## Proteome of unstimulated mouse CD4+ T cells overexpressing FOXK1 [1-280 of 7852]

Primary mouse CD4+ T cells were transduced with a vector carrying the Foxk1 gene, which drives overexpression of the transcription factor FOXK1, and were then left unstimulated before whole-cell proteomics. FOXK1 belongs to the forkhead family of transcription factors and has been linked to the regulation of glucose metabolism.

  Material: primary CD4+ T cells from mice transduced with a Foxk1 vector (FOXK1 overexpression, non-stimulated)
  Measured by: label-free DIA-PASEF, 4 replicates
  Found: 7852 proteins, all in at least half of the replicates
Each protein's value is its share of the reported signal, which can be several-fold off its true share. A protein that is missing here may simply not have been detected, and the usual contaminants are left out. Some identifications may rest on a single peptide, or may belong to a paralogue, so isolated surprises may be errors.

  Histone H4 (H4c1) [0.71%]
  L-lactate dehydrogenase A chain (Ldha) [0.5%]
  Histone H1.5 (H1-5) [0.48%]
  Glyceraldehyde-3-phosphate dehydrogenase (Gapdh) [0.48%]
  Fructose-bisphosphate aldolase A (Aldoa) [0.44%]
  Peptidyl-prolyl cis-trans isomerase A (Ppia) [0.44%]
  14-3-3 protein epsilon (Ywhae) [0.4%]
  Alpha-enolase (Eno1) [0.4%]
  Tubulin alpha-4A chain (Tuba4a) [0.38%]
  Pyruvate kinase PKM (Pkm) [0.37%]
  Beta-actin-like protein 2 (Actbl2) [0.35%]
  Histone H1.1 (H1-1) [0.34%]
  Actin, beta (Actb) [0.34%]
  Nucleolin (Ncl) [0.34%]
  Profilin-1 (Pfn1) [0.34%]
  Triosephosphate isomerase (Tpi1) [0.34%]
  Thioredoxin (Txn) [0.34%]
  Macrophage migration inhibitory factor (Mif) [0.33%]
  Histone H1.4 (H1-4) [0.33%]
  Histone H1.2 (H1-2) [0.32%]
  Elongation factor 2 (Eef2) [0.32%]
  Elongation factor 1-alpha 1 (Eef1a1) [0.31%]
  Nucleophosmin (Npm1) [0.31%]
  Heat shock protein HSP 90-beta (Hsp90ab1) [0.3%]
  14-3-3 protein zeta/delta (Ywhaz) [0.29%]
  Acidic leucine-rich nuclear phosphoprotein 32 family member A (Anp32a) [0.29%]
  Heterogeneous nuclear ribonucleoproteins A2/B1 (Hnrnpa2b1) [0.28%]
  Heterogeneous nuclear ribonucleoprotein U (Hnrnpu) [0.28%]
  GTP-binding nuclear protein Ran (Ran) [0.28%]
  Heat shock cognate 71 kDa protein (Hspa8) [0.28%]
  Thy-1 membrane glycoprotein (Thy1) [0.28%]
  High mobility group protein B1 (Hmgb1) [0.28%]
  Nucleoside diphosphate kinase A (Nme1) [0.27%]
  Tubulin beta-6 chain (Tubb6) [0.27%]
  Coronin-1A (Coro1a) [0.27%]
  Phosphoglycerate kinase 1 (Pgk1) [0.27%]
  Tubulin beta-5 chain (Tubb5) [0.26%]
  High mobility group protein B2 (Hmgb2) [0.25%]
  Small ribosomal subunit protein uS11 (Rps14) [0.25%]
  ATP synthase F(1) complex catalytic subunit beta, mitochondrial (Atp5f1b) [0.25%]
  Actin, gamma, cytoplasmic 1 (Actg1) [0.25%]
  Large ribosomal subunit protein uL11 (Rpl12) [0.24%]
  Histone H2A.Z (H2az1/H2az2) [0.24%]
  Small ribosomal subunit protein eS25 (Rps25) [0.24%]
  Ubiquitin-ribosomal protein eS31 fusion protein (Rps27a) [0.24%]
  Histone H2A.J (H2aj) [0.24%]
  Cofilin-1 (Cfl1) [0.23%]
  Large ribosomal subunit protein uL2 (Rpl8) [0.23%]
  Endoplasmic reticulum chaperone BiP (Hspa5) [0.22%]
  Histone H3.1 (H3c1/H3c2) [0.22%]
  Rho GDP-dissociation inhibitor 1 (Arhgdia) [0.22%]
  Polypyrimidine tract-binding protein 1 (Ptbp1) [0.22%]
  Rho GDP-dissociation inhibitor 2 (Arhgdib) [0.22%]
  Transgelin-2 (Tagln2) [0.21%]
  Vimentin (Vim) [0.21%]
  Large ribosomal subunit protein uL3 (Rpl3) [0.21%]
  Moesin (Msn) [0.21%]
  Small ribosomal subunit protein uS13 (Rps18) [0.21%]
  Prothymosin alpha (Ptma) [0.2%]
  Tubulin beta-4A chain (Tubb4a) [0.2%]
  Forkhead box protein K1 (Foxk1) [0.2%]
  Small ribosomal subunit protein eS7 (Rps7) [0.2%]
  Heterogeneous nuclear ribonucleoprotein A/B (Hnrnpab) [0.2%]
  Small ribosomal subunit protein uS4 (Rps9) [0.2%]
  ATP synthase subunit alpha (Atp5a1) [0.2%]
  Ras-related protein Rab-33B (Rab33b) [0.2%]
  Histone H1.3 (H1-3) [0.2%]
  Heterogeneous nuclear ribonucleoprotein A3 (Hnrnpa3) [0.2%]
  Heat shock protein HSP 90-alpha (Hsp90aa1) [0.2%]
  Heterogeneous nuclear ribonucleoprotein K (Hnrnpk) [0.19%]
  Proliferating cell nuclear antigen (Pcna) [0.19%]
  Plastin-2 (Lcp1) [0.19%]
  Small ribosomal subunit protein eS8 (Rps8) [0.19%]
  Small ribosomal subunit protein RACK1 (Rack1) [0.19%]
  Large ribosomal subunit protein eL15 (Rpl15) [0.19%]
  Small ribosomal subunit protein uS12 (Rps23) [0.18%]
  Large ribosomal subunit protein uL10 (Rplp0) [0.18%]
  Superoxide dismutase [Cu-Zn] (Sod1) [0.18%]
  Heat shock protein 75 kDa, mitochondrial (Trap1) [0.18%]
  Small ribosomal subunit protein eS4 (Rps4x) [0.18%]
  Heterogeneous nuclear ribonucleoprotein A1 (Hnrnpa1) [0.18%]
  Small ubiquitin-related modifier 2 (Sumo2) [0.18%]
  Probable ATP-dependent RNA helicase DDX5 (Ddx5) [0.18%]
  Large ribosomal subunit protein eL24 (Rpl24) [0.18%]
  Phosphoglycerate mutase 1 (Pgam1) [0.18%]
  Large ribosomal subunit protein eL22 (Rpl22) [0.18%]
  Small ribosomal subunit protein uS3 (Rps3) [0.17%]
  Large ribosomal subunit protein eL8 (Rpl7a) [0.17%]
  14-3-3 protein sigma (Sfn) [0.17%]
  Large ribosomal subunit protein uL23 (Rpl23a) [0.17%]
  Small ribosomal subunit protein eS19 (Rps19) [0.17%]
  Small ribosomal subunit protein uS17 (Rps11) [0.17%]
  Small ribosomal subunit protein uS15 (Rps13) [0.17%]
  Endoplasmin (Hsp90b1) [0.17%]
  Large ribosomal subunit protein P2 (Rplp2) [0.17%]
  Poly(rC)-binding protein 1 (Pcbp1) [0.17%]
  ADP/ATP translocase 2 (Slc25a5) [0.17%]
  Large ribosomal subunit protein uL24 (Rpl26) [0.17%]
  Large ribosomal subunit protein eL27 (Rpl27) [0.17%]
  Protein SET (Set) [0.16%]
  Small ribosomal subunit protein uS8 (Rps15a) [0.16%]
  10 kDa heat shock protein, mitochondrial (Hspe1) [0.16%]
  Large ribosomal subunit protein eL13 (Rpl13) [0.16%]
  Small ribosomal subunit protein uS9 (Rps16) [0.16%]
  60 kDa heat shock protein, mitochondrial (Hspd1) [0.16%]
  Serine/arginine-rich splicing factor 1 (Srsf1) [0.16%]
  Lamin-B1 (Lmnb1) [0.16%]
  Stathmin (Stmn1) [0.16%]
  H-2 class I histocompatibility antigen, K-B alpha chain (H2-K1) [0.16%]
  Acidic leucine-rich nuclear phosphoprotein 32 family member B (Anp32b) [0.16%]
  SH3 domain-binding glutamic acid-rich-like protein 3 (Sh3bgrl3) [0.16%]
  Myosin light polypeptide 6 (Myl6) [0.16%]
  Large ribosomal subunit protein uL5 (Rpl11) [0.15%]
  Core histone macro-H2A.1 (Macroh2a1) [0.15%]
  Large ribosomal subunit protein eL19 (Rpl19) [0.15%]
  Tubulin alpha-3 chain (Tuba3a) [0.15%]
  Large ribosomal subunit protein uL4 (Rpl4) [0.15%]
  Large ribosomal subunit protein uL15 (Rpl27a) [0.15%]
  Glucose-6-phosphate isomerase (Gpi) [0.15%]
  Ubiquitin-like FUBI-ribosomal protein eS30 fusion protein (Fau) [0.15%]
  Transketolase (Tkt) [0.15%]
  Small ribosomal subunit protein eS1 (Rps3a) [0.15%]
  Tubulin beta-4B chain (Tubb4b) [0.15%]
  Tropomyosin alpha-4 chain (Tpm4) [0.15%]
  Elongation factor 1-gamma (Eef1g) [0.15%]
  Peroxiredoxin-1 (Prdx1) [0.14%]
  Tropomyosin 3, gamma (Tpm3) [0.14%]
  Large ribosomal subunit protein uL30 (Rpl7) [0.14%]
  Serine/arginine-rich splicing factor 3 (Srsf3) [0.14%]
  Eukaryotic translation elongation factor 1 delta (guanine nucleotide exchange protein) (Eef1d) [0.14%]
  Serine/arginine-rich splicing factor 6 (Srsf6) [0.14%]
  Large ribosomal subunit protein uL18 (Rpl5) [0.14%]
  Chloride intracellular channel protein 1 (Clic1) [0.14%]
  Proliferation-associated protein 2G4 (Pa2g4) [0.14%]
  D-3-phosphoglycerate dehydrogenase (Phgdh) [0.14%]
  Calreticulin (Calr) [0.14%]
  Galectin-1 (Lgals1) [0.14%]
  Histone H2B type 1-M (H2bc14) [0.14%]
  Ras-related C3 botulinum toxin substrate 2 (Rac2) [0.14%]
  Large ribosomal subunit protein uL16 (Rpl10) [0.14%]
  Small ribosomal subunit protein eS6 (Rps6) [0.13%]
  Histone H2A type 2-C (H2ac20/Hist2h2aa1) [0.13%]
  Tropomyosin 1, alpha (Tpm1) [0.13%]
  Calmodulin-1 (Calm1/Calm2/Calm3) [0.13%]
  Albumin (Alb) [0.13%]
  Small ribosomal subunit protein uS10 (Rps20) [0.13%]
  Large ribosomal subunit protein eL31 (Rpl31) [0.13%]
  Malate dehydrogenase, mitochondrial (Mdh2) [0.13%]
  Heterogeneous nuclear ribonucleoprotein R (Hnrnpr) [0.13%]
  Protein disulfide-isomerase A3 (Pdia3) [0.13%]
  Chromobox protein homolog 3 (Cbx3) [0.13%]
  Heterogeneous nuclear ribonucleoprotein L (Hnrnpl) [0.13%]
  Peptidyl-prolyl cis-trans isomerase FKBP1A (Fkbp1a) [0.13%]
  Small ribosomal subunit protein uS14 (Rps29) [0.13%]
  Large ribosomal subunit protein eL21 (Rpl21) [0.13%]
  Large ribosomal subunit protein eL28 (Rpl28) [0.13%]
  TAF15 RNA polymerase II, TATA box binding protein (TBP)-associated factor (Taf15) [0.12%]
  Large ribosomal subunit protein eL18 (Rpl18) [0.12%]
  Large ribosomal subunit protein eL20 (Rpl18a) [0.12%]
  Nucleoside diphosphate kinase (Gm20390) [0.12%]
  ATP synthase F(1) complex subunit alpha, mitochondrial (Atp5f1a) [0.12%]
  GTPase IMAP family member 4 (Gimap4) [0.12%]
  Eukaryotic initiation factor 4A-I (Eif4a1) [0.12%]
  Actin-related protein 2/3 complex subunit 4 (Arpc4) [0.12%]
  Guanine nucleotide-binding protein G(i) subunit alpha-2 (Gnai2) [0.12%]
  Actin-related protein 2/3 complex subunit 2 (Arpc2) [0.12%]
  Ras-related protein Rap-1A (Rap1a) [0.12%]
  Large ribosomal subunit protein eL14 (Rpl14) [0.12%]
  Ribosomal protein (Rpl10a) [0.12%]
  Lamina-associated polypeptide 2, isoforms alpha/zeta (Tmpo) [0.12%]
  Small ribosomal subunit protein uS2 (Rpsa) [0.12%]
  Stress-70 protein, mitochondrial (Hspa9) [0.12%]
  Small nuclear ribonucleoprotein Sm D3 (Snrpd3) [0.12%]
  Solute carrier family 25 member 3 (Slc25a3) [0.12%]
  Large ribosomal subunit protein eL34 (Rpl34) [0.12%]
  Large ribosomal subunit protein eL32 (Rpl32) [0.12%]
  Large ribosomal subunit protein uL22 (Rpl17) [0.12%]
  Small ribosomal subunit protein eS28 (Rps28) [0.12%]
  Myosin-9 (Myh9) [0.11%]
  Myosin, light chain 12A, regulatory, non-sarcomeric (Myl12a) [0.11%]
  Adenosine 5'-monophosphoramidase HINT1 (Hint1) [0.11%]
  RNA-binding protein 3 (Rbm3) [0.11%]
  RNA-binding motif protein, X chromosome (Rbmx) [0.11%]
  Heterogeneous nuclear ribonucleoprotein D0 (Hnrnpd) [0.11%]
  Small nuclear ribonucleoprotein G (Snrpg) [0.11%]
  Small ribosomal subunit protein uS5 (Rps2) [0.11%]
  Large ribosomal subunit protein eL33 (Rpl35a) [0.11%]
  Small nuclear ribonucleoprotein Sm D2 (Snrpd2) [0.11%]
  Activated RNA polymerase II transcriptional coactivator p15 (Sub1) [0.11%]
  Heterogeneous nuclear ribonucleoproteins C1/C2 (Hnrnpc) [0.11%]
  14-3-3 protein eta (Ywhah) [0.11%]
  Nascent polypeptide-associated complex subunit alpha, muscle-specific form (Naca) [0.11%]
  Serine/arginine-rich splicing factor 7 (Srsf7) [0.11%]
  Large ribosomal subunit protein eL6 (Rpl6) [0.11%]
  Eukaryotic translation initiation factor 5A-1 (Eif5a) [0.11%]
  Large ribosomal subunit protein eL43 (Rpl37a) [0.11%]
  Small ribosomal subunit protein eS27 (Rps27) [0.11%]
  Malate dehydrogenase, cytoplasmic (Mdh1) [0.11%]
  Y-box-binding protein 1 (Ybx1) [0.11%]
  T-complex protein 1 subunit theta (Cct8) [0.11%]
  Adenylyl cyclase-associated protein 1 (Cap1) [0.11%]
  Guanine nucleotide-binding protein G(I)/G(S)/G(T) subunit beta-1 (Gnb1) [0.11%]
  Small ribosomal subunit protein eS21 (Rps21) [0.11%]
  Beta-globin (Hbb-bs) [0.11%]
  Heterogeneous nuclear ribonucleoprotein M (Hnrnpm) [0.1%]
  Histone H2AX (H2ax) [0.1%]
  Small ribosomal subunit protein eS10 (Rps10) [0.1%]
  Annexin A6 (Anxa6) [0.1%]
  Small ribosomal subunit protein eS12 (Rps12) [0.1%]
  Spliceosome RNA helicase Ddx39b (Ddx39b) [0.1%]
  Non-POU domain-containing octamer-binding protein (Nono) [0.1%]
  SERPINE1 mRNA-binding protein 1 (Serbp1) [0.1%]
  Small ribosomal subunit protein uS7 (Rps5) [0.1%]
  Deoxyuridine 5'-triphosphate nucleotidohydrolase (Dut) [0.1%]
  Nucleosome assembly protein 1-like 4 (Nap1l4) [0.1%]
  Ran-specific GTPase-activating protein (Ranbp1) [0.1%]
  Large ribosomal subunit protein eL42 (Rpl36a) [0.099%]
  Aspartate aminotransferase, mitochondrial (Got2) [0.099%]
  RNA-binding protein EWS (Ewsr1) [0.098%]
  Large ribosomal subunit protein eL36 (Rpl36) [0.097%]
  ADP-ribosylation factor 5 (Arf5) [0.097%]
  Actin-related protein 2/3 complex subunit 1B (Arpc1b) [0.097%]
  Ubiquitin-like modifier-activating enzyme 1 (Uba1) [0.096%]
  Large ribosomal subunit protein eL30 (Rpl30) [0.096%]
  Stathmin-2 (Stmn2) [0.094%]
  Ubiquitin-conjugating enzyme E2 D3 (Ube2d3) [0.093%]
  14-3-3 protein theta (Ywhaq) [0.093%]
  T-complex protein 1 subunit alpha (Tcp1) [0.093%]
  Histone-binding protein RBBP7 (Rbbp7) [0.092%]
  Importin subunit beta-1 (Kpnb1) [0.092%]
  Tropomyosin 3, related sequence 7 (Tpm3-rs7) [0.092%]
  Eukaryotic translation initiation factor 2 subunit 1 (Eif2s1) [0.091%]
  Small ribosomal subunit protein eS27-like (Rps27l) [0.091%]
  KH domain-containing, RNA-binding, signal transduction-associated protein 1 (Khdrbs1) [0.091%]
  Proteasome activator complex subunit 1 (Psme1) [0.09%]
  Prohibitin-2 (Phb2) [0.09%]
  T-complex protein 1 subunit gamma (Cct3) [0.09%]
  T-complex protein 1 subunit delta (Cct4) [0.09%]
  Transitional endoplasmic reticulum ATPase (Vcp) [0.09%]
  capping protein (Actin filament), Gelsolin-like (Capg) [0.089%]
  Protein disulfide-isomerase (P4hb) [0.089%]
  Tubulin alpha-1A chain (Tuba1a) [0.089%]
  Splicing factor, proline- and glutamine-rich (Sfpq) [0.089%]
  Serine hydroxymethyltransferase, mitochondrial (Shmt2) [0.089%]
  TAR DNA-binding protein 43 (Tardbp) [0.087%]
  Receptor-type tyrosine-protein phosphatase C (Ptprc) [0.087%]
  Large ribosomal subunit protein uL14 (Rpl23) [0.087%]
  ATP synthase subunit gamma (Atp5c1) [0.087%]
  Non-selective voltage-gated ion channel VDAC2 (Vdac2) [0.087%]
  F-actin-capping protein subunit alpha-2 (Capza2) [0.087%]
  Eukaryotic translation initiation factor 1A, X-chromosomal (Eif1ax) [0.086%]
  Large ribosomal subunit protein eL29 (Rpl29) [0.086%]
  rRNA 2'-O-methyltransferase fibrillarin (Fbl) [0.086%]
  Lymphocyte-specific protein 1 (Lsp1) [0.086%]
  Delta(14)-sterol reductase LBR (Lbr) [0.085%]
  THO complex subunit 4 (Alyref) [0.085%]
  Non-selective voltage-gated ion channel VDAC1 (Vdac1) [0.085%]
  Actin-related protein 3 (Actr3) [0.084%]
  Prohibitin 1 (Phb1) [0.083%]
  Thymosin beta-10 (Tmsb10) [0.083%]
  Small ribosomal subunit protein eS17 (Rps17) [0.082%]
  Enhancer of rudimentary homolog (Erh) [0.082%]
  Histocompatibility 2, D region locus 1 (H2-D1) [0.082%]
  14-3-3 protein beta/alpha (Ywhab) [0.081%]
  Stress-induced-phosphoprotein 1 (Stip1) [0.081%]
  Protein tyrosine phosphatase receptor type C-associated protein (Ptprcap) [0.081%]
  Large ribosomal subunit protein uL13 (Rpl13a) [0.081%]
  Proteasome subunit beta type-1 (Psmb1) [0.081%]
  Ras-related protein Rab-14 (Rab14) [0.08%]
  PC4 and SFRS1-interacting protein (Psip1) [0.08%]
  Adenosylhomocysteinase (Ahcy) [0.08%]
  Transcription intermediary factor 1-beta (Trim28) [0.079%]
  Proteasome subunit alpha type-7 (Psma7) [0.079%]
  Peroxiredoxin-2 (Prdx2) [0.078%]
  Ubiquitin-conjugating enzyme E2 L3 (Ube2l3) [0.078%]
  Cysteine-rich protein 1 (Crip1) [0.078%]
  IKAROS family zinc finger 1 (Ikzf1) [0.078%]
  F-actin-capping protein subunit beta (Capzb) [0.078%]
  SAP domain-containing ribonucleoprotein (Sarnp) [0.077%]
  Cell division control protein 42 homolog (Cdc42) [0.077%]

The most abundant proteins are histones, glycolytic enzymes, translation factors and cytoskeletal proteins, which is a typical profile for lymphocytes. Thy1 and coronin-1A are consistent with T lymphocytes.